Fecal metabolites of C57BL/6 mice on normal chow

Feces were collected from wild-type C57BL/6 mice kept on a standard chow diet without antibiotics. They served as the healthy reference group in a study of how diet-induced fatty liver disease (NAFLD), steatohepatitis (NASH) and liver cancer (HCC) relate to the gut's chemical environment. Molecules were named by matching their fragment spectra to reference libraries, which finds only a small subset of what is present.

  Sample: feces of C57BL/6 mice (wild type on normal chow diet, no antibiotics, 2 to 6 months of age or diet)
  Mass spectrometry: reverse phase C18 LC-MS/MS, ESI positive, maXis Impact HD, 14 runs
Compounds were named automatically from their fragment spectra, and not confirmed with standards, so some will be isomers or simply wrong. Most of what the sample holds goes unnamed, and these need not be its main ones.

Metabolite,Runs identified in
Tyrosine,12/14
Methionine,10/14
Diferuloylputrescine,9/14
Equol,5/14
Glutamic acid,5/14
Pantothenic acid,4/14
12-Ketolithocholic acid,3/14
Cholic acid,3/14
Glycyl-phenylalanine,3/14
Inosine,2/14
O-Desmethylangolensin,2/14
Phenylalanine,2/14

Equol and O-desmethylangolensin are made by gut bacteria from the soy isoflavone daidzein, and diferuloylputrescine is a plant phenolamide, so all three likely trace back to plant ingredients in the chow. Cholic acid and 12-ketolithocholic acid represent a primary bile acid and a bacterially oxidized secondary bile acid.